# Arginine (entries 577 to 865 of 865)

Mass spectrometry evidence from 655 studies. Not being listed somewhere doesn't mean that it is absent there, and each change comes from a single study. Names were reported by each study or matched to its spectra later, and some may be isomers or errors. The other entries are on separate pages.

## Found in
plant tissue (Wisteria sinensis)	1 study
V1 blastomere of 8-cell embryo (Xenopus laevis)	1 study
tadpole (Xenopus tropicalis)	1 study
tail (Xenopus tropicalis)	1 study
whole tadpole (Xenopus tropicalis)	1 study
several tissues (Zea mays)	1 study
leaf (Zea mays)	1 study
leaf (Zea mays with Cochliobolus heterostrophus)	1 study
kernel (Zea mays)	1 study
gut (microbial community with Mus musculus)	1 study
small intestine contents (microbial community with Mus musculus)	1 study
cecal contents (microbial community with Mus musculus)	1 study
wood surface biofilm (microbial community)	1 study
feces (microbial community)	1 study
environmental samples (microbial community)	1 study
sewage sludge (microbial community)	1 study
feces (microbial community with Canis lupus)	1 study
feces (microbial community with Capra hircus)	1 study
feces (microbial community with Ceratotherium simum)	1 study
feces (microbial community with Gorilla gorilla)	1 study
feces (microbial community with Hyaena hyaena)	1 study
feces (microbial community with Hylobates lar)	1 study
feces (microbial community with Loxodonta africana)	1 study
feces (microbial community with Mandrillus sphinx)	1 study
feces (microbial community with Nasua nasua)	1 study
feces (microbial community with Ovis aries)	1 study
feces (microbial community with Pan troglodytes)	1 study
feces (microbial community with Panthera tigris)	1 study
feces (microbial community with Ursus arctos)	1 study
feces (microbial community with Ursus thibetanus)	1 study
feces (microbial community with Varecia variegata)	1 study
eutrophic fishpond (microbial community)	1 study
cereal vinegar sediment (microbial community)	1 study
cecal microbiota (microbial community)	1 study
open ocean surface seawater (microbial community)	1 study
sea ice (microbial community)	1 study
cultured cells (microbial community)	1 study
deep chlorophyll maximum (microbial community)	1 study
lake water column (microbial community)	1 study
oceanic water column (microbial community)	1 study
bird supplement (food metagenome)	1 study

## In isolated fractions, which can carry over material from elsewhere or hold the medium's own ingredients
culture medium (Mus musculus)	3 studies
culture medium (Homo sapiens)	2 studies
cultured cells, culture medium (Acutalibacter muris)	1 study
cultured cells, culture medium (Akkermansia muciniphila)	1 study
egg, polar extract (Apis mellifera)	1 study
root exudate (Avena barbata)	1 study
cultured cells, culture medium (Bacteroides caecimuris)	1 study
cultured cells, culture medium (Bifidobacterium animalis)	1 study
cultured cells, culture medium (Blautia coccoides)	1 study
cultured cells, culture medium (Clostridium innocuum)	1 study
cultured cells, culture medium (Eggerthella lenta)	1 study
cultured cells, culture medium (Enterocloster clostridioformis)	1 study
cultured cells, ethyl acetate extract of culture broth (Escherichia coli)	1 study
cultured cells, culture medium (Escherichia coli)	1 study
cultured cells, culture medium (Flavonifractor plautii)	1 study
BeWo cells, culture medium (Homo sapiens)	1 study
breast milk, fat fraction (Homo sapiens)	1 study
breast milk, skim fraction (Homo sapiens)	1 study
endometrial mesenchymal stem cells, culture medium (Homo sapiens)	1 study
HT-29 cells, culture medium (Homo sapiens)	1 study
Caco-2 cells, culture medium (Homo sapiens)	1 study
cardiac fibroblasts, culture medium (Homo sapiens)	1 study
BT-474 cells, culture medium (Homo sapiens)	1 study
CAR-T cells, culture medium (Homo sapiens)	1 study
erythrocyte culture medium, culture medium (Homo sapiens)	1 study
erythrocyte culture medium, culture medium (Homo sapiens with Babesia divergens)	1 study
lymphoblastoid cell lines, culture medium (Homo sapiens)	1 study
neural progenitor cells, culture medium (Homo sapiens)	1 study
cultured cells, culture medium (Muribaculum intestinale)	1 study
HL-1 cells, culture medium (Mus musculus)	1 study
heart interstitial fluid, interstitial fluid (Mus musculus)	1 study
kidney interstitial fluid, interstitial fluid (Mus musculus)	1 study
lung interstitial fluid, interstitial fluid (Mus musculus)	1 study
mesenchymal stem cells, cytosol (Mus musculus)	1 study
mesenchymal stem cells, mitochondria (Mus musculus)	1 study
cultured cells, culture medium (Streptococcus mutans)	1 study
cultured cells, culture medium (Synechococcus elongatus)	1 study
cultured cells, culture medium (Tolypothrix tenuis)	1 study
cultured cells, culture medium (Turicimonas muris)	1 study
cultured cells, culture medium (Veillonella parvula)	1 study
culture medium (microbial community with Mus musculus)	1 study
surface seawater, particulate matter (microbial community)	1 study
reactor water, culture medium (microbial community)	1 study

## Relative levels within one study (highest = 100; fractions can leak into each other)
Mus musculus: pons 100, thalamus 92, medulla 90, midbrain 85, down to olfactory bulb 40
Mus musculus: pons 100, thalamus 98, midbrain 86, medulla 83, down to olfactory bulb 41
Mus musculus: heart 100, kidney 70, lung 45, liver 4
Mus musculus: heart interstitial fluid interstitial fluid 100, kidney interstitial fluid interstitial fluid 72, lung interstitial fluid interstitial fluid 7, liver interstitial fluid interstitial fluid 2

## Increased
CT26 tumor-bearing vs non-tumor-bearing — blood plasma of BALB/c mice — 1.5-fold (n=6)
lysine alpha-oxidase (150 U/kg, 7 h) vs PBS — brain of Aldh7a1-/- mice fed a 0.9% lysine diet — 1.6-fold (n=3)
bleomycin (1 week) vs saline — bronchoalveolar lavage fluid of adult male C57BL/6 mice — 1.8-fold (n=6)
bleomycin (2 weeks) vs saline — bronchoalveolar lavage fluid of adult male C57BL/6 mice — 1.6-fold (n=6)
0.05 µM rotenone vs untreated (24 h) — human BT-474 breast cancer cells — 1.7-fold (n=3)
0.1 µM rotenone vs untreated (24 h) — human BT-474 breast cancer cells — 1.8-fold (n=3)
1 µM rotenone vs untreated (24 h) — human BT-474 breast cancer cells — 2.1-fold (n=3)
2 µM rotenone vs untreated (24 h) — human BT-474 breast cancer cells — 2.1-fold (n=3); this study has 3 more such comparisons
5 µM Fasnall vs vehicle — human BT-474 breast cancer cells — 1.8-fold (n=3)
10 µM Fasnall vs vehicle — human BT-474 breast cancer cells — 2.5-fold (n=3)
20 µM Fasnall vs vehicle — human BT-474 breast cancer cells — 3.3-fold (n=3)
40 µM Fasnall vs vehicle — human BT-474 breast cancer cells — 4.2-fold (n=3)
5 uM Fasnall vs untreated — human BT-474 breast cancer cells (intracellular metabolites) — 2.6-fold (n=3)
40 uM Fasnall vs untreated — human BT-474 breast cancer cells (intracellular metabolites) — 4.9-fold (n=3)
high-fat diet (placebo water) vs chow diet — cecal contents of 129S6/SvEvTac mice — 3.1-fold (n=4)
DSS colitis (1.5% DSS for 5 days) vs control — cecal contents of C57BL/6 mice — 1.7-fold (n=5)
fiber-rich diet vs fiber-free diet — cecal contents of specific-pathogen-free female BALB/c mice — 16-fold (n=4)
nos complement vs nos mutant — Staphylococcus aureus cells grown 4 h in tryptic soy broth without dextrose — 2-fold (n=3)
6 h (1 pm, near light peak) vs 0 h (7 am, light onset) of sinusoidal light-dark cycle — insoluble polymer (protein) amino acids from Synechocystis sp. PCC 6803 cells grown in photobioreactors — 1.7-fold (n=3)
2 h methionine removal vs 0 h (methionine-supplemented) — met6 knockout Saccharomyces cerevisiae CEN.PK cells — 1.6-fold (n=3)
4 h methionine removal vs 0 h (methionine-supplemented) — met6 knockout Saccharomyces cerevisiae CEN.PK cells — 2.6-fold (n=3)
15 h methionine removal vs 0 h (methionine-supplemented) — met6 knockout Saccharomyces cerevisiae CEN.PK cells — 3.6-fold (n=3)
4 h after SAM withdrawal vs 0 h — SAM1 SAM2 double-knockout Saccharomyces cerevisiae cells (CEN.PK) — 1.7-fold (n=3)
6 h after SAM withdrawal vs 0 h — SAM1 SAM2 double-knockout Saccharomyces cerevisiae cells (CEN.PK) — 2-fold (n=3)
15 h after SAM withdrawal vs 0 h — SAM1 SAM2 double-knockout Saccharomyces cerevisiae cells (CEN.PK) — 2.2-fold (n=3)
curcumin vs untreated, 24 h anaerobic growth in TSB — Porphyromonas gingivalis ATCC 33277 cells grown in TSB — 3.2-fold (n=3)
48 h vs 6 h of growth in Mega medium — anaerobic liquid cultures of Fusobacterium nucleatum (cells and medium) — 1.5-fold (n=3)
400 µM H2O2 (30 min) vs untreated — Salmonella enterica cells grown in MOPS-glucose minimal medium — 3.7-fold (n=5)
SHIN1 (48 h) vs vehicle — lineage-depleted erythroid progenitor cells from E14.5 mouse fetal liver, expanded in culture — 1.6-fold (n=3)
exclusive enteral nutrition diet vs omnivore diet — stool of healthy adult volunteers — 1.7-fold (n=10)
Citrobacter portucalensis mono-colonization vs germ-free — feces of adult male Swiss Webster mice — 1.5-fold (n=8)
8 Gy irradiation vs not irradiated, both after saline infusion — stool of mice — 5.4-fold (n=4)
age 2 months vs birth — feces of infants and young children — 1.8-fold (n=40)
Altered Schaedler flora colonization vs germ-free — feces of adult male C57BL/6 mice — 1.9-fold (n=6)
high temperature vs control temperature, 7 days — flag leaves of bread wheat cultivar Sonalika — 2-fold (n=6)
high temperature vs control temperature, 7 days — flag leaves of stay-green bread wheat genotype — 2.6-fold (n=6)
high temperature vs control temperature, 10 days — flag leaves of stay-green bread wheat genotype — 3.9-fold (n=6)
FoxO1,3,4 muscle knockout vs FoxO1,3,4flox/flox, both not immobilized — gastrocnemius muscle of 4-month-old male muscle-specific FoxO1,3,4 triple-knockout mice vs gastrocnemius muscle of 4-month-old male FoxO1,3,4flox/flox mice — 1.7-fold (n=4)
TB-peptide after LPS vs LPS alone (3 mg/kg LPS, 18 h) — hearts of young adult (10-week-old) male C57BL/6J mice — 1.8-fold (n=6)
oral contraceptives vs saline — hippocampus of adult female Sprague-Dawley rats — 1.6-fold (n=8)
atovaquone (10x IC50, 2.5 h) vs no drug — MACS-purified trophozoite-stage Plasmodium falciparum 3D7 infected red blood cells — 1.5-fold (n=3)
4 h of perfusion vs baseline in control kidneys — red blood cell based perfusate of isolated normothermically perfused pig kidneys — 3.6-fold (n=3)
4 h of perfusion vs baseline in cold ischemia kidneys — red blood cell based perfusate of isolated normothermically perfused pig kidneys — 1.7-fold (n=4)
60 min of perfusion vs baseline, kidneys donated after circulatory death — perfusate of normothermically perfused human kidneys donated after circulatory death and not used for transplantation — 6.7-fold (n=4)
2 h of perfusion vs baseline, kidneys donated after circulatory death — perfusate of normothermically perfused human kidneys donated after circulatory death and not used for transplantation — 6.7-fold (n=4)
4 h of perfusion vs baseline, kidneys donated after circulatory death — perfusate of normothermically perfused human kidneys donated after circulatory death and not used for transplantation — 4.2-fold (n=4)
red LED (680 nm) vs white fluorescent light, 1 day at 300 µmol/(m2 s) — third leaf of red leaf lettuce (cv. Banchu Red Fire) seedlings grown hydroponically — 2.1-fold (n=5)
2.0% PEG6000 vs no PEG6000 in wild type — leaves of in vitro cultured hybrid aspen T89 shoots — 6.4-fold (n=5)
2.0% PEG6000 vs no PEG6000 in AtGolS2 line 5 — leaves of in vitro cultured hybrid aspen T89 shoots — 13-fold (n=5)
MIPS (RINO1) overexpression vs wild type, 12 h in MS solution without NaCl — fourth leaves of 8-day-old rice (Oryza sativa Japonica cv. Kitaake) plants — 1.9-fold (n=6)
M-CMV infection (partial green recovery stage) vs uninfected control — leaves of Nicotiana tabacum (White Burley) plants — 20-fold (n=4)
M-CMV infection (vein clearing stage) vs uninfected control — leaves of Nicotiana tabacum (White Burley) plants — 6.1-fold (n=4)
M-CMV infection (white chlorosis stage) vs uninfected control — leaves of Nicotiana tabacum (White Burley) plants — 30-fold (n=4)
Cochliobolus heterostrophus inoculation vs mock, both at 28°C — leaves of 14-day-old maize plants — 26-fold (n=6)
Cochliobolus heterostrophus inoculation vs mock, both after heat stress and return to 28°C — leaves of 14-day-old maize plants — 66-fold (n=4)
ischemic cardiomyopathy vs donor, males — left ventricular myocardium of human hearts — 1.7-fold (n=7)
dilated cardiomyopathy vs donor, males — left ventricular myocardium of human hearts — 1.5-fold (n=7)
intrahepatic cholangiocarcinoma tumor vs surrounding non-tumor tissue — liver tissue of patients with intrahepatic cholangiocarcinoma — 19-fold (n=6)
4T1 breast cancer (14 days) vs sham, in Nnmt knockout — liver of adult female BALB/c mice — 1.5-fold (n=5)
hSPAR overexpression vs empty vector — human MDA-MB-231 breast cancer cells — 6-fold (n=3)
hSPAR-C overexpression vs empty vector — human MDA-MB-231 breast cancer cells — 6.2-fold (n=3)
BCS vs vehicle — human NALM6 leukemia cells — 1.7-fold (n=3)
SC144 vs vehicle, both in monocrotaline rats — right ventricular free wall of adult male rats — 1.7-fold (n=10)
early imbibition at 25°C (12 h) vs dry seeds — seeds of Lens culinaris cv. Anicia — 1.9-fold (n=3)
late (24 h) vs early (12 h) imbibition at 25°C — seeds of Lens culinaris cv. Anicia — 1.5-fold (n=3)
early imbibition at 30°C (8 h) vs dry seeds — seeds of Lens culinaris cv. Anicia — 2.7-fold (n=3)
acc1-5 mutant vs wild type — 12-day-old Arabidopsis thaliana Col-0 seedlings — 3.1-fold (n=7)
mto1 mutant vs wild type — aerial parts of 18-day-old Arabidopsis thaliana Col-0 plants grown on MS medium — 2.2-fold (n=13)
muscle insulin receptor and IGF-1 receptor double knockout vs control — skeletal muscle of mice — 1.8-fold (n=6)
muscle quintuple knockout (IR, IGF1R, FoxO1/3/4) vs control — skeletal muscle of mice — 1.7-fold (n=6)
ZT22 vs ZT10 in wild type — quadriceps muscle of 8-month-old male mice — 5-fold (n=3)
10 Gy irradiation vs not irradiated, both saline-infused — spleen of mice — 1.5-fold (n=4)
11 Gy irradiation vs not irradiated, both saline-infused — spleen of mice — 1.9-fold (n=4)
9 Gy irradiation vs not irradiated, both iron-infused — spleen of mice — 1.5-fold (n=5)
10 Gy irradiation vs not irradiated, both iron-infused — spleen of mice — 1.8-fold (n=5)
11 Gy irradiation vs not irradiated, both iron-infused — spleen of mice — 2.3-fold (n=5)
96 h incubation with 13C7,15N-homarine vs T0 with 13C7,15N-homarine — particulate microbial community from surface seawater at a North Pacific station near 19°N — 5.5-fold (n=3)
96 h incubation with 13C7,15N-homarine vs T0 with 13C7,15N-homarine — particulate microbial community from surface seawater at an equatorial North Pacific station near 2.6°N — 4.5-fold (n=3)
myeloid-specific Arg1 knockout vs Arg1fl/fl control — tumor interstitial fluid from orthotopic pancreatic ductal adenocarcinoma allografts in mice — 16-fold (n=4)

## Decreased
MDI differentiation day 8 vs undifferentiated — mouse 3T3-L1 cells — 1.6-fold (n=3)
Rickettsia parkeri infection (4 days) vs mock-infected — human A549 cells — 1.7-fold (n=5)
high-dose glucagon infusion 71 h vs before infusion — blood plasma of healthy adults with overweight or obesity — 1.6-fold (n=10)
high-dose glucagon vs placebo, both at 71 h of infusion — blood plasma of healthy adults with overweight or obesity — 1.6-fold (n=10)
septic shock vs ambulatory controls — plasma from adult humans — 2-fold (n=19)
cardiogenic shock vs ambulatory controls — plasma from adult humans — 1.8-fold (n=19)
lysine alpha-oxidase (150 U/kg, 7 h) vs PBS — blood plasma of Aldh7a1-/- mice fed a 0.9% lysine diet — 11-fold (n=3)
breast cancer vs healthy control — blood plasma of adult women — 1.7-fold (n=30)
chronic 1% CCl4 vs olive oil control — serum of adult mice — 4-fold (n=6)
chronic 5% CCl4 vs olive oil control — serum of adult mice — 3.1-fold (n=6)
chronic 10% CCl4 vs olive oil control — serum of adult mice — 3.5-fold (n=6)
acute 1% CCl4 (single dose) vs olive oil control — serum of adult mice — 9-fold (n=6)
acute 5% CCl4 (single dose) vs olive oil control — serum of adult mice — 8.7-fold (n=6)
immediately after race walking vs before exercise — serum of male student race walkers — 1.6-fold (n=19)
IL-4 (20 ng/ml, 16 h) vs untreated, in wild-type — bone marrow-derived macrophages from C57BL/6J mice — 3.1-fold (n=4)
β-glucan training then LPS restimulation vs naive — bone marrow-derived macrophages from C57BL/6 mice, differentiated in culture with M-CSF — 2-fold (n=8)
tamoxifen (24 h, FOXO1-ER activation) vs vehicle — C2C12 myoblasts expressing FOXO1-estrogen receptor fusion protein — 1.6-fold (n=3)
Th17 conditions vs no added cytokines, wild type — in vitro differentiated CD4+ T cells from wild-type C57BL/6 mice — 1.6-fold (n=3)
streptomycin treatment vs untreated — cecal contents of adult C57BL/6 mice — 13-fold (n=4)
metronidazole vs placebo, both on high-fat diet — cecal contents of 129S1/SvImJ mice — 3.2-fold (n=4)
vancomycin vs placebo, both on high-fat diet — cecal contents of 129S1/SvImJ mice — 4.3-fold (n=4)
metronidazole vs placebo, both on high-fat diet — cecal contents of C57BL/6J mice — 2-fold (n=4)
five-member bacterial community vs germ-free — cecal contents of adult male Swiss Webster mice — 2-fold (n=9)
six-member bacterial community vs germ-free — cecal contents of adult male Swiss Webster mice — 1.8-fold (n=9)
Clostridium sporogenes mono-colonization vs germ-free — cecal contents of adult male Swiss Webster mice — 1.5-fold (n=4)
simplified microbiota colonization vs germ-free — cecum content of 12-week-old mice — 5.6-fold (n=8)
SPF microbiota colonization vs germ-free — cecum content of 12-week-old mice — 12-fold (n=7)
129S6 vs C57BL/6J — cecal contents of male 129S6 mice fed a high-fat diet vs cecal contents of male C57BL/6J mice fed a high-fat diet — 3-fold (n=6)
fiber-rich vs fiber-free diet, both colonized with 14SM — cecal contents of BALB/c mice colonized with a 14-member synthetic human gut microbiota — 3.2-fold (n=4)
14SM colonization vs germ-free, both on fiber-free diet — cecal contents of BALB/c mice colonized with a 14-member synthetic human gut microbiota vs cecal contents of germ-free BALB/c mice — 2.9-fold (n=4)
14SM colonization vs germ-free, both on fiber-rich diet — cecal contents of BALB/c mice colonized with a 14-member synthetic human gut microbiota vs cecal contents of germ-free BALB/c mice — 7.9-fold (n=4)
CNS leukemia vs healthy control — cerebrospinal fluid of adult NOD-SCID mice — 3-fold (n=4)
GSH1 deletion vs wild type — Saccharomyces cerevisiae cells grown in synthetic complete medium — 1.7-fold (n=5)
Limosilactobacillus reuteri culture vs uninoculated medium — culture supernatant of Lactobacillus reuteri grown anaerobically in modified BHI broth vs uninoculated modified BHI broth processed like culture supernatants — 450-fold (n=4)
Enterococcus faecalis culture vs uninoculated medium — culture supernatant of Enterococcus faecalis grown anaerobically in modified BHI broth vs uninoculated modified BHI broth processed like culture supernatants — 240-fold (n=4)
Flavonifractor plautii culture vs uninoculated medium — culture supernatant of Flavonifractor plautii grown anaerobically in modified BHI broth vs uninoculated modified BHI broth processed like culture supernatants — 2.8-fold (n=4)
AB8n2 culture vs uninoculated medium, both with 10 mM acetate at 50 h — culture supernatant of Eggerthella lenta in defined EDM1 medium — 3.1-fold (n=3)
10 mM acetate vs 0 mM acetate in DSM 2243 cultures at 50 h — culture supernatant of Eggerthella lenta in defined EDM1 medium — 1.7-fold (n=3)
10 mM acetate vs 0 mM acetate in Valencia cultures at 50 h — culture supernatant of Eggerthella lenta in defined EDM1 medium — 1.9-fold (n=3)
AB8n2 culture vs uninoculated medium, both with 1 mM acetate at 50 h — culture supernatant of Eggerthella lenta in defined EDM1 medium — 29-fold (n=3); this study has 2 more such comparisons
1 mM acetate vs no added acetate, strain AB8n2, 47.5 h — culture supernatant of Eggerthella lenta grown in defined EDM1 medium — 3-fold (n=3)
10 mM acetate vs no added acetate, strain AB8n2, 47.5 h — culture supernatant of Eggerthella lenta grown in defined EDM1 medium — 2.9-fold (n=3)
1 mM acetate vs no added acetate, strain Valencia, 47.5 h — culture supernatant of Eggerthella lenta grown in defined EDM1 medium — 1.7-fold (n=3)
10 mM acetate vs no added acetate, strain Valencia, 47.5 h — culture supernatant of Eggerthella lenta grown in defined EDM1 medium — 1.7-fold (n=3)
0.15 mM MnCl2 for 60 min vs untreated, yqgC sodA deletion — Bacillus subtilis CU1065 cells grown in LB — 3.3-fold (n=3)
PolG D256A mutant vs wild-type PolG tumor-derived cell lines — culture medium conditioned by mouse non-small-cell lung cancer tumor-derived cell lines — 3.8-fold (n=4)
48 h vs 6 h of growth in BHI-R medium — anaerobic liquid cultures of Eggerthella lenta (cells and medium) — 82-fold (n=3)
48 h vs 6 h of growth in CHG-R medium — anaerobic liquid cultures of Eggerthella lenta (cells and medium) — 30-fold (n=3)
48 h vs 6 h of growth in Gifu-R medium — anaerobic liquid cultures of Eggerthella lenta (cells and medium) — 94-fold (n=3)
48 h vs 6 h of growth in Mega-R medium — anaerobic liquid cultures of Eggerthella lenta (cells and medium) — 130-fold (n=3)
glucose plus homarine vs glucose alone — Ruegeria pomeroyi DSS-3 cells collected on filters from glucose minimal medium cultures — 1.7-fold (n=3)
homarine vs glucose — Ruegeria pomeroyi DSS-3 cells collected on filters from glucose minimal medium cultures — 7.8-fold (n=3)
spent medium after 24 h with cells vs unspent medium, in TIFM — Tumor Interstitial Fluid Medium (TIFM) for culturing mouse pancreatic ductal adenocarcinoma cells — 6.1-fold (n=6)
isoflurane overdose vs cervical dislocation — epididymal white adipose tissue of adult male C57BL/6J mice — 1.9-fold (n=8)
SHIN1 plus inosine vs SHIN1 alone (48 h) — lineage-depleted erythroid progenitor cells from E14.5 mouse fetal liver, expanded in culture — 1.7-fold (n=3)
Bacteroides acidifaciens colonization vs germ-free — feces of germ-free C57BL/6 mice — 3.4-fold (n=4)
conventional microbiota vs germ-free — feces of adult male Swiss Webster mice — 3.3-fold (n=3)
Clostridium sporogenes mono-colonization vs germ-free — feces of adult male Swiss Webster mice — 1.8-fold (n=4)
acute 1% CCl4 (single dose) vs olive oil control — feces of mice — 1.7-fold (n=6)
acute 5% CCl4 (single dose) vs olive oil control — feces of mice — 2.5-fold (n=6)
DSS plus GOS and L. reuteri vs DSS alone — feces of 8-week-old male C57BL/6 mice — 6.4-fold (n=6)
high-cellulose purified diet vs low-fiber purified diet, both with anti-PD-1 — feces of female C57BL/6J mice bearing subcutaneous tumors — 2.9-fold (n=6)
specific pathogen free microbiota vs germ-free — feces of adult male C57BL/6 mice — 4.2-fold (n=6)
7 days hindlimb immobilization vs control — gastrocnemius muscle of 11-week-old male C57BL/6J mice — 1.6-fold (n=4)
FoxO1 transgenic vs wild type — gastrocnemius muscle of 11-week-old male C57BL/6J mice — 1.8-fold (n=4)
day 3 workers vs newly emerged workers (day 0) — guts (crop removed) of Apis mellifera worker honeybees — 1.7-fold (n=15)
day 5 workers vs newly emerged workers (day 0) — guts (crop removed) of Apis mellifera worker honeybees — 3.1-fold (n=15)
nurse workers (days 7-10) vs newly emerged workers (day 0) — guts (crop removed) of Apis mellifera worker honeybees — 2.2-fold (n=15)
new foragers vs newly emerged workers (day 0) — guts (crop removed) of Apis mellifera worker honeybees — 1.7-fold (n=11)
LPS (1 mg/kg, 18 h) vs sham control — hearts of aged (24-month-old) male C57BL/6J mice — 1.6-fold (n=5)
LPS (3 mg/kg, 18 h) vs sham control — hearts of young adult (10-week-old) male C57BL/6J mice — 1.6-fold (n=6)
Rev-erbα/β cardiomyocyte knockout vs wild type, both on chow diet — heart ventricle of male mice — 1.6-fold (n=3)
ZT18 vs ZT6 in wild type — heart ventricles of 10-week-old male mice — 1.8-fold (n=3)
5 mM N-methyl-arginine vs PBS vehicle, in sgTomato control cells — human HEK293 cells grown in DMEM with 10% dialyzed FBS — 2-fold (n=4)
10 mM N-methyl-arginine vs PBS vehicle, in sgTomato control cells — human HEK293 cells grown in DMEM with 10% dialyzed FBS — 3.7-fold (n=3)
20 mM N-methyl-arginine vs PBS vehicle, in sgTomato control cells — human HEK293 cells grown in DMEM with 10% dialyzed FBS — 5.8-fold (n=3)
5 mM N-methyl-arginine vs PBS vehicle, in ALDH7A1 knockout cells — human HEK293 cells grown in DMEM with 10% dialyzed FBS — 2-fold (n=3); this study has 2 more such comparisons
SNAT2 knockout (no doxycycline) vs SNAT2 re-expressed (doxycycline) — mouse HY15549 iSNAT2 KPC pancreatic cancer cells (endogenous Slc38a2 deleted, dox-inducible human SLC38A2) — 1.6-fold (n=5)
compound 25 vs DMSO — magnet-purified trophozoite-stage Plasmodium falciparum 3D7-infected human red blood cells — 1.6-fold (n=4)
22 h cold ischemia vs no ischemia, after 240 min of perfusion — perfusate of isolated pig kidneys perfused normothermically with autologous whole blood — 2.1-fold (n=6)
60 min warm ischemia vs no ischemia, after 240 min of perfusion — perfusate of isolated pig kidneys perfused normothermically with autologous whole blood — 3.2-fold (n=6)
60 min warm ischemia vs no ischemia, after 60 min of perfusion — perfusate of isolated pig kidneys perfused normothermically with autologous whole blood — 2.1-fold (n=6)
240 min vs baseline of perfusion, warm ischemia kidneys — perfusate of isolated pig kidneys perfused normothermically with autologous whole blood — 2.1-fold (n=6)
warm ischemia vs control kidneys, at 4 h of perfusion — red blood cell based perfusate of isolated normothermically perfused pig kidneys — 2.9-fold (n=3)
cold ischemia vs control kidneys, at 4 h of perfusion — red blood cell based perfusate of isolated normothermically perfused pig kidneys — 2-fold (n=3)
warm ischemia vs control kidneys, at 1 h of perfusion — red blood cell based perfusate of isolated normothermically perfused pig kidneys — 2.6-fold (n=3)
drought for 12 days vs well-watered, wild type — rosette leaves of 3-week-old Arabidopsis thaliana Col-0 (DR5 line) plants — 4.1-fold (n=5)
drought for 12 days vs well-watered, hda6 mutant — rosette leaves of 3-week-old Arabidopsis thaliana Col-0 (DR5 line) plants — 2.9-fold (n=5)
drought for 14 days vs well-watered, hda6 mutant — rosette leaves of 3-week-old Arabidopsis thaliana Col-0 (DR5 line) plants — 39-fold (n=4)
acute 5% CCl4 vs olive oil control — liver of mice — 1.6-fold (n=6)
house dust mite sensitization vs saline, filtered air — microdissected lung airways of adult male BALB/c mice — 3.2-fold (n=8)
PIK3CA E545K mutant vs wild type — human MCF7 breast cancer cells with PIK3CA — 1.8-fold (n=5)
p38 gamma knockdown vs scrambled control — human MDA-MB-231 breast cancer cells — 1.5-fold (n=10)
4 °C with agitation vs 22 °C with agitation, day 7 of storage — donated human platelet concentrates in plasma — 1.6-fold (n=8)
4 °C with agitation vs 22 °C with agitation, day 14 of storage — donated human platelet concentrates in plasma — 1.8-fold (n=8)
4 °C without agitation vs 22 °C with agitation, day 7 of storage — donated human platelet concentrates in plasma — 1.6-fold (n=8)
4 °C without agitation vs 22 °C with agitation, day 14 of storage — donated human platelet concentrates in plasma — 1.8-fold (n=8)
monocrotaline with vehicle vs control — right ventricular free wall of adult male rats — 1.7-fold (n=10)
anticyclonic vs cyclonic eddy center, 20 m above deep chlorophyll maximum — suspended particulate matter from the North Pacific Subtropical Gyre collected on 0.2 um filters — 3.3-fold (n=3)
anticyclonic vs cyclonic eddy center, 10 m below deep chlorophyll maximum — suspended particulate matter from the North Pacific Subtropical Gyre collected on 0.2 um filters — 1.9-fold (n=3)
nitrogen deficiency vs nitrogen sufficient, both well watered — shoots of Arabidopsis thaliana accession Col-0 — 4.6-fold (n=6)
combined drought and nitrogen deficiency vs well watered nitrogen sufficient — shoots of Arabidopsis thaliana accession Col-0 — 2.1-fold (n=8)
nitrogen deficiency vs nitrogen sufficient, both well watered — shoots of Arabidopsis thaliana accession Bur-0 — 6.4-fold (n=7)
combined drought and nitrogen deficiency vs well watered nitrogen sufficient — shoots of Arabidopsis thaliana accession Bur-0 — 3.7-fold (n=7); this study has 2 more such comparisons
Berkeley sickle cell disease vs wild type — CD11b-positive macrophages isolated from spleen of female mice — 2.5-fold (n=10)
PRDX1 knockout vs wild type, both untreated — human U2OS PRDX1 knockout cells vs human U2OS osteosarcoma cells — 1.5-fold (n=3)
five-member bacterial community vs germ-free — urine of adult male Swiss Webster mice — 2.1-fold (n=3)
Ndufs4 knockout vs wild type — urine of fasted male mice — 1.6-fold (n=25)

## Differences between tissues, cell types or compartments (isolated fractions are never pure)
portal vein plasma vs cardiac plasma, both on chow diet — Mus musculus blood plasma — 2.1-fold lower (n=8)
kidney vs liver — Mus musculus — 9.8-fold higher (n=3)
kidney vs heart — Mus musculus — 2-fold lower (n=8)
kidney vs heart interstitial fluid — Mus musculus interstitial fluid — 1.8-fold lower (n=8)
liver vs kidney, both saline-treated — Mus musculus — 61-fold lower (n=5)
liver vs kidney — Mus musculus — 25-fold lower (n=3)
liver vs heart — Mus musculus — 32-fold lower (n=8)
liver vs heart interstitial fluid — Mus musculus interstitial fluid — 84-fold lower (n=8)
lung vs heart — Mus musculus — 2.1-fold lower (n=7)
lung vs heart interstitial fluid — Mus musculus interstitial fluid — 9.9-fold lower (n=8)
olfactory bulb vs cerebral cortex — brain regions of 92-week-old wild-type C57BL/6N mice — 1.6-fold lower (n=15)
deep chlorophyll maximum vs surface — suspended particulate matter from the North Pacific Subtropical Gyre collected on 0.2 um filters — 1.7-fold higher (n=33)
175 m vs deep chlorophyll maximum — suspended particulate matter from the North Pacific Subtropical Gyre collected on 0.2 um filters — 3.9-fold lower (n=33)
tumor interstitial fluid vs plasma — Mus musculus — 73-fold lower (n=14)